IKKepsilon (FI05319p) in Drosophila melanogaster

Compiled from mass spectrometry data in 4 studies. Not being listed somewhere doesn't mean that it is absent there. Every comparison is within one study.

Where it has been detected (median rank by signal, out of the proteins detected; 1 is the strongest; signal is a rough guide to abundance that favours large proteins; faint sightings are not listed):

prepupa | no. 3600 of 6900 (1 study)

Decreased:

Drosophila S2R+ cells | Fl(2)d knockdown vs lacZ control knockdown | quantified only in lacZ control (n=4)

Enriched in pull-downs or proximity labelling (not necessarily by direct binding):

anti-GFP pull-downs from ovaries of transgenic Drosophila melanogaster flies | Hrp48-GFP pull-down vs GFP alone | quantified only in Hrp48 (n=3)
anti-GFP pull-downs from ovaries of transgenic Drosophila melanogaster flies | Staufen-GFP pull-down vs GFP alone | quantified only in Staufen (n=3)
anti-GFP pull-downs from ovaries of transgenic Drosophila melanogaster flies | Vasa-GFP pull-down vs GFP alone | quantified only in Vasa (n=3)
anti-GFP pull-downs from salivary glands of third instar Drosophila melanogaster larvae | MIM-Emerald pull-down vs yw control pull-down | 5.7× (n=4)